# Mus musculus Lonp2, Lon protease homolog 2, peroxisomal

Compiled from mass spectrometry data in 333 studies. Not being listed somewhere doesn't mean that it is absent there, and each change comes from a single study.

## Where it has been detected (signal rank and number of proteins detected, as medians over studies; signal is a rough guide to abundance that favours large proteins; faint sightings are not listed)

MIN6 cells: #290 of 8300 (1 study)
colon epithelium (Mus musculus with Citrobacter rodentium): #840 of 6300 (1 study)
liver: #1000 of 4800 (88 studies, middle half 800 to 1300)
primary hepatocytes: #1100 of 4900 (2 studies, 810 to 1300)
hepatocytes: #1100 of 3900 (5 studies, 530 to 1900)
kidney tubules: #1400 of 6100 (2 studies, 1200 to 1700)
heart left ventricle: #1400 of 5100 (2 studies, 1300 to 1400)
podocytes: #1700 of 7400 (1 study)
cortical astrocytes: #1600 of 6500 (1 study)
fetal liver HSPCs: #1200 of 3800 (1 study)
small intestine epithelium: #1500 of 4900 (1 study)
sperm: #1500 of 4200 (1 study)
colon epithelial cells: #1900 of 6800 (3 studies, 1400 to 2000)
adipose tissue: #2000 of 6500 (1 study)
neural stem cells: #1600 of 4000 (3 studies, 900 to 3200)
embryo head: #2300 of 7400 (1 study)
activated CD4+ T cells: #1800 of 4600 (2 studies, 1500 to 2100)
kidney: #2100 of 5700 (21 studies, middle half 1700 to 2700)
calvarial osteoblasts: #2000 of 4800 (1 study)
primary neurons: #2700 of 9200 (1 study)
C2C12 cells: #2400 of 7200 (1 study)
mini-oocytes: #2200 of 6000 (1 study)
brown adipose tissue: #2000 of 4700 (7 studies, 1400 to 2900)
NSC-34 cells: #2400 of 6300 (1 study)
liver-recruited macrophages: #2100 of 4600 (1 study)
C2C12 myotubes: #2200 of 5400 (2 studies, 2000 to 2500)
cortical cultures: #2000 of 4200 (1 study)
gonadal white adipocytes: #2700 of 7600 (1 study)
MH22a cells: #2500 of 6300 (1 study)
testis: #2500 of 6200 (6 studies, 1100 to 4300)
spinal cord macrophages: #2900 of 8400 (1 study)
subcutaneous adipose tissue: #3000 of 8700 (1 study)
jejunum: #2800 of 7600 (2 studies, 2700 to 2900)
blood progenitor cells: #3000 of 8300 (1 study)
hippocampal neurons: #2800 of 7300 (2 studies, 2700 to 2900)
hepatoma cells: #3100 of 8600 (1 study)
glomerulus: #2500 of 5100 (2 studies, 2200 to 2800)
cortical neurons: #2800 of 6500 (4 studies, 1200 to 4400)
intestinal epithelial cells: #3000 of 7300 (1 study)
microglia: #3100 of 7400 (1 study)
intestine: #3200 of 7600 (3 studies, 2700 to 4700)
spermatogonia: #3100 of 7300 (1 study)
fibroblasts: #2900 of 6400 (2 studies, 2700 to 3100)
N9 microglia: #2900 of 6300 (1 study)
neocortex: #2700 of 5100 (1 study)
astrocytes: #3000 of 6800 (2 studies, 1900 to 4100)
small intestine: #2900 of 6000 (2 studies, 2400 to 3300)
GT1-7 cells: #2400 of 4200 (1 study)
gastric epithelial cells: #2500 of 4400 (1 study)
subcutaneous white adipose tissue: #2900 of 6100 (3 studies, 2900 to 4300)
pancreatic islets: #3500 of 8400 (3 studies, 3400 to 3700)
cortical neurons (Mus musculus with West Nile virus): #2700 of 4800 (1 study)
blood myeloid cells: #3000 of 6000 (1 study)
naive CD4+ T cells: #2600 of 4500 (1 study)
visceral adipose tissue: #3600 of 8700 (1 study)
intestinal organoids: #2800 of 5300 (2 studies)
spinal cord neural stem cells: #2800 of 5400 (1 study)
ileum: #3100 of 6100 (1 study)
bone marrow: #3400 of 7600 (2 studies, 3200 to 3700)
spermatocytes: #3300 of 7000 (1 study)
embryonic cerebral cortex: #3100 of 6200 (2 studies, 2700 to 3600)
dorsal root ganglion: #3500 of 7900 (3 studies, 3400 to 4100)
CD8+ T cells: #3400 of 7100 (7 studies, 1600 to 4100)
gonadal adipose tissue: #3200 of 6400 (1 study)
heart: #2800 of 4800 (9 studies, middle half 2200 to 3400)
oocytes: #2800 of 4800 (2 studies, 2600 to 3000)
cardiomyocytes: #3100 of 5800 (2 studies, 2700 to 3500)
lung: #3500 of 7300 (8 studies, middle half 2800 to 4000)
pancreatic cancer cells: #3400 of 7100 (1 study)
cortical cultures (Mus musculus with Human alphaherpesvirus 1): #2600 of 4100 (1 study)
spleen: #3500 of 7500 (3 studies, 3400 to 4400)
embryonic stem cells: #3300 of 6400 (11 studies, middle half 2500 to 3900)
activated B cells: #3600 of 7800 (2 studies, 3200 to 4000)
intestinal crypts: #2500 of 3800 (2 studies, 2300 to 2800)
E0771 cells: #3200 of 6000 (1 study)
pluripotent stem cells: #3500 of 7000 (1 study)
ML-1 cells: #3500 of 7000 (1 study)
brain: #3700 of 7800 (7 studies, 2100 to 5200)
blood basophils: #2500 of 3700 (1 study)
small cell lung cancer cells: #3200 of 5700 (1 study)
round spermatids: #3500 of 7000 (1 study)
soleus muscle: #3000 of 5100 (2 studies, 2900 to 3100)
proximal colon: #3300 of 5900 (1 study)
kidney medullary cells: #2800 of 4200 (1 study)
T cells: #3500 of 6800 (2 studies, 3100 to 3900)
spinal cord stem cell cultures: #3000 of 4900 (1 study)
B cells: #3700 of 7500 (1 study)
somites: #3700 of 7500 (1 study)
anterior presomitic mesoderm: #3700 of 7500 (1 study)
tenocytes: #3400 of 6200 (1 study)
epididymal white adipose tissue: #3400 of 6200 (3 studies, 2500 to 3800)
Hepa 1-6 cells: #3800 of 7800 (1 study)
bone marrow inflammatory monocytes: #3600 of 6700 (1 study)
CD4+ T cells: #3800 of 7400 (2 studies, 2900 to 4600)
glomeruli: #4300 of 9700 (1 study)
cerebral cortex: #3400 of 5700 (2 studies, 1700 to 5000)
full-grown oocytes: #2900 of 4200 (1 study)
muscle stem cells: #3700 of 6900 (1 study)
B16-F10 cells: #3900 of 7400 (1 study)
right ventricle: #3200 of 4800 (2 studies, 3000 to 3300)
pancreas: #3900 of 7400 (2 studies, 3200 to 4700)
bone marrow-derived macrophages: #3900 of 7200 (2 studies, 3300 to 4400)
primary myoblasts: #3300 of 5000 (2 studies, 2900 to 3700)
embryonic fibroblasts: #3800 of 6800 (13 studies, middle half 3200 to 3900)
stomach: #4000 of 7700 (3 studies, 3400 to 5200)
lung fibroblasts: #3900 of 7100 (1 study)
bEnd.3 cells: #3500 of 5600 (1 study)
cytotoxic T cells: #3800 of 6700 (4 studies, 3200 to 4200)
brain endothelial cells: #4000 of 7200 (1 study)
Th2 cells: #4000 of 7200 (2 studies, 3400 to 4600)
diaphragm: #3700 of 6100 (1 study)
kidney glomerulus: #4500 of 8800 (1 study)
Neuro-2a cells: #4100 of 7200 (2 studies, 3800 to 4400)
distal colon: #3700 of 6000 (1 study)
NIH-3T3 cells: #4000 of 6800 (1 study)
ovary: #4000 of 6900 (2 studies, 3700 to 4400)
thymus: #4300 of 7900 (2 studies, 4300 to 4400)
mIMCD3 cells: #3600 of 5500 (1 study)
skeletal muscle: #4000 of 6500 (3 studies, 1800 to 5000)
cancer-associated fibroblasts: #3700 of 5500 (1 study)
posterior presomitic mesoderm: #4300 of 7400 (1 study)
J774A.1 cells: #3800 of 5900 (1 study)
colon: #4700 of 8800 (3 studies, 1300 to 5900)
preosteoclasts: #3800 of 5600 (1 study)
IMG microglial cells: #4500 of 7700 (2 studies, 4300 to 4700)
MutuDC cells: #4100 of 6400 (1 study)
lung adenocarcinoma cells: #3800 of 5500 (1 study)
lymph node T cells: #4400 of 7000 (1 study)
hematopoietic progenitor cells: #4400 of 6600 (1 study)
BV-2 cells: #4900 of 8100 (1 study)
paw skin: #4500 of 6900 (2 studies, 4400 to 4600)
hippocampus: #4800 of 7500 (4 studies, 2300 to 5200)
large intestine: #4800 of 7300 (1 study)
liver sinusoidal endothelial cells: #4500 of 6500 (1 study)
thoracic aorta: #5100 of 7900 (1 study)
retina: #5000 of 7300 (1 study)
forebrain: #5200 of 7600 (1 study)
striatum: #5800 of 8800 (1 study)

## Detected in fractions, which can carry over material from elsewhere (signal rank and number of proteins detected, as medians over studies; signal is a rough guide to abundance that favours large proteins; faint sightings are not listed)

liver, mitochondria: #260 of 1600 (9 studies, middle half 130 to 310)
placenta, extracellular vesicles: #350 of 1200 (1 study)
liver, cytoplasm: #1200 of 6600 (1 study)
heart left ventricle, soluble fraction: #910 of 3800 (1 study)
liver, nuclear extract: #1400 of 6500 (1 study)
brown adipose tissue, mitochondria: #1200 of 4300 (1 study)
bone marrow, membranes: #2500 of 8500 (1 study)

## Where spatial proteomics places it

peroxisome: kidney, liver, E14TG2a cells

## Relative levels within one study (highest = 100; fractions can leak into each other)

liver mitochondria 100, kidney mitochondria 23, brown adipose tissue mitochondria 3, heart mitochondria 2
liver 100, kidney 40, brain 15
morula 100, blastocyst 66, 8-cell embryo 58, late 2-cell embryo 49, down to 4-cell embryo 34
liver 100, kidney 56, brain 25
liver 100, subcutaneous white adipose tissue 45, kidney 42, spleen 40, down to brain 16
fractions of neural stem cells: nucleus 100, whole 50, cytosol 19
fractions of 4T1 cells: blebbisomes 100, motile vesicles 96, large extracellular vesicles 26, 2800 g pellet 19, down to small extracellular vesicles 6

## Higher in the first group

primary B cells from mouse lymph nodes, activated in culture | LPS + IL-4 stimulation vs naive | 7.6× (n=3)
primary B cells from mouse lymph nodes | activated vs naive | 5.5× (n=3)
CD19+ B cells sorted from lymph nodes of adult C57BL/6 mice | LPS and IL-4 (24 h) vs naive | 3.1× (n=3)
B cells purified from lymph nodes of adult C57BL/6 mice | anti-CD40 (40 h) vs naive | 2.2× (n=3)
B cells purified from lymph nodes of adult C57BL/6 mice | anti-CD40 + IL-4 (40 h) vs naive | 2.8× (n=3)
B cells purified from lymph nodes of adult C57BL/6 mice | anti-IgM (40 h) vs naive | 3.7× (n=3)
B cells purified from lymph nodes of adult C57BL/6 mice | anti-IgM + anti-CD40 (40 h) vs naive | 3.4× (n=3); this study has 2 more such comparisons
Ly6C-high CD11b-low monocytes (homeostatic osteoclast precursors) sorted from bone marrow of mice | chronic inflammation vs control, in CD11b-low precursors | 1.5× (n=4)
flow-sorted bone marrow neutrophils of adult mice | Candida albicans infection (5 days) vs PBS injection | 2.8× (n=3)
crude mitochondrial fraction from brown adipose tissue of adult mice | cold (6 °C) for 3 days vs thermoneutrality (30 °C) | quantified only in cold 3 d (n=3)
crude mitochondrial fraction from brown adipose tissue of adult mice | cold (6 °C) for 7 days vs thermoneutrality (30 °C) | quantified only in cold 7 d (n=3)
brown adipose tissue of mice | Emc3 knockout vs floxed control | 1.8× (n=3)
C2C12 mouse myoblast cell lysates | Igf2 GGCT motif deletion vs wild type | 2.2×
CD8+ T cells from wild-type mice | CD3/CD28 stimulation for 48 h vs not stimulated, Foxk1 knockout | 1.7× (n=4)
EpCAM+ colonic epithelial cells sorted from distal colon of C57BL/6 mice | wild-type C. rodentium-attached cells (6 dpi) vs uninfected | 1.4× (n=3)
EpCAM+ colonic epithelial cells sorted from distal colon of C57BL/6 mice | CRM12 C. rodentium-attached cells (6 dpi) vs uninfected | 1.4× (n=3)
mouse embryonic stem cell-derived gastruloids | 48 h vs 0 h | 1.5× (n=3)
heart of young mice | cardiac-specific Cox10 knockout vs wild type | 1.7× (n=5)
intestinal epithelial cells isolated from the colon of mice | wild-type Citrobacter rodentium infection vs uninfected | 1.3× (n=2)
kidney of C57BL/6J mice | 4 weeks vs 1 week of age | 2.1× (n=10)
left ventricle of adult mice | high-fat diet and L-NAME vs standard chow diet | 1.6× (n=5)
liver of female Lal-/- (lysosomal acid lipase-deficient) mice | lanifibranor (30 mg/kg, 21 days) vs vehicle | 2.8× (n=4)
oocyte-like cells (mini-oocytes) induced in culture from mouse embryonic stem cells vs fully grown oocytes collected from ovaries of mice | 4F mini-oocytes (day 21) vs in vivo fully grown oocytes | 2.6× (n=3)
oocyte-like cells (mini-oocytes) induced in culture from mouse embryonic stem cells vs fully grown oocytes collected from ovaries of mice | 8F mini-oocytes (day 21) vs in vivo fully grown oocytes | 2.5× (n=3)
primary hepatocytes isolated from liver of adult male C57BL/6NTac mice and 2D-cultured vs liver of adult male C57BL/6NTac mice | 24 h 2D culture of primary hepatocytes vs whole liver | 3.4× (n=8)
mouse RAW264.7 macrophage cell line | IFN-γ and LPS (24 h) vs untreated | 4× (n=3, technical repeats)
sorted male germ cells from mouse testis | zygotene vs leptotene spermatocytes | 2× (n=3)
subcutaneous white adipose tissue of male C57BL/6J mice | cold (5 °C) vs thermoneutral (30 °C), 3 weeks | 2× (n=5)

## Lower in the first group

splenic B cells from Cd23-cre mice activated for 24 h on CD40L-expressing feeder cells with IL-4 | Eif4a1 knockout vs wild type | 1.6× (n=3)
brain of C57BL/6J mice | 4 weeks vs 1 week of age | 2.6× (n=9)
mouse embryonic stem cells (E14TG2a) differentiated towards epiblast-like cells | 48 h of epiblast-like cell induction vs untreated | 1.6× (n=4)
mouse embryonic stem cells (E14TG2a) differentiated towards epiblast-like cells | 72 h of epiblast-like cell induction vs untreated | 1.6× (n=4)
epididymal visceral white adipose tissue of mice | 8 weeks high-fat diet vs 8 weeks regular chow | 20× (n=5)
epididymal visceral white adipose tissue of mice | 4 weeks high-fat diet then 4 weeks chow vs 8 weeks regular chow | 22× (n=5)
kidney of adult mice | unilateral ureteral obstruction vs sham operation | 33× (n=5)
mouse kidney medullary (KM) cells | ethanol vs untreated, in wild-type cells | quantified only in WT untreated (n=3)
mitochondria isolated from liver of adult C3H/HeJ mice | DEN-induced tumor vs saline-treated liver | 1.7× (n=8)
liver of C57BL/6N-background mice | Apc/Smad4 intestinal cancer cachexia vs wild-type littermates, females | 1.7× (n=2)
liver of C57BL/6N-background mice | Apc/Smad4 intestinal cancer cachexia vs wild-type littermates, males | 1.9× (n=2)
liver of male C57BL/6 mice | CCl4 vs olive oil control | 1.3× (n=3)
livers of adult female mice after 24 h fasting | hepatocyte Tsc1 knockout with RagA GTP vs wild type | 1.9× (n=4)
cytoplasmic fraction of livers from 3-month-old C57BL/6 mice | hepatocyte-specific Atg7 knockout vs control | 1.8×
liver of adult male CD2F1 mice | C26 tumour-bearing cachexia vs PBS control, both vehicle-treated | 1.7× (n=4)
mouse MBEC4 brain microvascular endothelial cells | low arginine vs normal arginine medium, both with DMSO | 2.4× (n=3)
mouse MBEC4 brain microvascular endothelial cells | low arginine vs normal arginine medium, both with GCN2iB | 2.5× (n=3)
oocytes isolated from mouse ovaries | postnatal day 15 vs day 10 | 2.5× (n=6)
sciatic nerve of C57BL/6J mice | 14-week-old vs 4-week-old females | 1.6× (n=3)
in vitro cultured undifferentiated spermatogonia from mouse testis | retinoic acid (36 h) vs untreated | 1.4× (n=3)

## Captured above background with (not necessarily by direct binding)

anti-GR chromatin pull-downs from liver of mice on a high-fat diet vs anti-IgG chromatin pull-downs from liver of mice on a high-fat diet | GR ChIP vs IgG ChIP, high-fat diet | 150× (n=3)
pull-downs with avidin beads from mouse liver lysate | RACK2 pull-down vs beads without RACK2 | 2.1× (n=2)
pull-downs with avidin beads from mouse liver lysate | RACK2 pull-down vs beads without RACK2, both with 10 uM KIKIC peptide | 2.2× (n=2)
anti-FLAG pull-downs from cultured mouse primary neurons | FLAG-Egr1-uORF pull-down vs NIF control pull-down, without cLTP | 4.1× (n=3)
anti-FLAG pull-downs from cultured mouse primary neurons | FLAG-Egr1-uORF pull-down vs NIF control pull-down, with 1 h cLTP | 4.2× (n=3)

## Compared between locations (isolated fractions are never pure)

extracellular vesicles from mouse 4T1 breast cancer cells | MoVes vs small EVs | 19× higher (n=3)
extracellular vesicles from mouse 4T1 breast cancer cells | MoVes vs large EVs | 3.2× higher (n=3)
Mus musculus | dorsal spinal cord vs dorsal root ganglia | 2.2× lower (n=6)
Mus musculus mitochondria | kidney vs liver | 4.3× lower (n=5)
Mus musculus | kidney vs brain | 2.7× higher (n=2)
Mus musculus | kidney vs brain | 2.2× higher (n=2)
Mus musculus nuclear extract | kidney vs liver, ZT4 | 3× lower (n=3)
Mus musculus nuclear extract | kidney vs liver, ZT7 | 3.1× lower (n=3)
Mus musculus mitochondria | liver vs heart | 39× higher (n=5)
Mus musculus | liver vs brain | 6.7× higher (n=2)
Mus musculus | liver vs brain | 3.9× higher (n=2)
Mus musculus nuclear extract | lung vs liver, ZT7 | 15× lower (n=3)
Mus musculus nuclear extract | lung vs liver, ZT10 | 7.1× lower (n=3)
mouse neural stem cells | nucleus vs whole cell input | 2× higher (n=4)
mouse neural stem cells | nucleus vs cytosol | 4.9× higher (n=4)